TIMM23, Mitochondrial import inner membrane translocase subunit Tim23 in Bos taurus

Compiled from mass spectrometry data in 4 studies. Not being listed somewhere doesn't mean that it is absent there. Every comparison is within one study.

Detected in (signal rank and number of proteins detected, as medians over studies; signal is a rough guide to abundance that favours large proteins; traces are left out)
* granulosa cells	no. 1500 of 4100 (1 study)
* myoblasts	no. 2300 of 4800 (1 study)
* kidney	no. 3100 of 5200 (1 study)

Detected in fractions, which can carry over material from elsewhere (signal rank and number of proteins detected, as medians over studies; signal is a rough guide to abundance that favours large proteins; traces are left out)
* heart, mitochondria	no. 660 of 3500 (1 study)